== At2g32600 (At2g32600/T26B15.16), Arabidopsis thaliana [AT2G32600] ==

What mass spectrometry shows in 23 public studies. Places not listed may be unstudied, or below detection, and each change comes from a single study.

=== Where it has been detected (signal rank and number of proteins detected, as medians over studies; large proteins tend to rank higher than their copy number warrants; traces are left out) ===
* mature pollen	#1300 of 3700 (1 study)
* whole plant	#2600 of 7700 (2 studies, 1800 to 3400)
* rosette	#2100 of 3800 (3 studies, 1600 to 3800)
* seedling	#2800 of 6100 (5 studies, 1600 to 3900)
* leaf	#2600 of 4300 (1 study)
* cell suspension culture	#2900 of 4800 (1 study)
* root	#3700 of 7100 (4 studies, 3200 to 4600)

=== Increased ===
* seeds of Arabidopsis thaliana accession Cvi-0 vs seeds of Arabidopsis thaliana accession Col-0 | Cvi-0 vs Col-0, imbibed seeds, polysomal fraction | 2× (n=3)

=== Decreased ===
* leaves of 5-week-old Arabidopsis thaliana Col-0 plants | 8 h high light vs normal light | 2× (n=4)
* seeds of Arabidopsis thaliana accession Cvi-0 vs seeds of Arabidopsis thaliana accession Col-0 | Cvi-0 vs Col-0, imbibed seeds, monosomal fraction | 2.8× (n=3)
* Arabidopsis thaliana Col-0 plants | carbon starvation vs control with carbon | 5.8× (n=4)
* Arabidopsis thaliana plants | carbon starvation vs control with carbon, in atg5 knockout | 6.7× (n=4)
* Arabidopsis thaliana plants | nitrogen starvation vs control with nitrogen, in atg5 knockout | 1.9× (n=4)
* Arabidopsis thaliana plants | carbon starvation vs control with carbon, in atg7 knockout | 6.5× (n=4); this study has 3 more such comparisons

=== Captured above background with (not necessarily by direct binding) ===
* streptavidin pull-downs from biotin-treated 7-day-old Arabidopsis thaliana seedlings | GBPL3-TurboID-3HA pull-down vs wild-type control pull-down | quantified only in GBPL3 bait (n=2)
* streptavidin pull-downs from one-week-old Arabidopsis thaliana seedlings | CRWN3-TurboID pull-down vs wild-type control | quantified only in CRWN3 bait (n=3)
* anti-GFP pull-downs from nucleus-enriched extracts of 10-day-old Arabidopsis thaliana seedlings | ACINUS-VENUS-TurboID pull-down vs YFP-TurboID control pull-down | quantified only in ACINUS bait (n=3)
* GFP-trap pull-downs from nuclei of Arabidopsis thaliana shoot tissue | CHR4 pull-down vs YFP alone | 2.8× (n=3)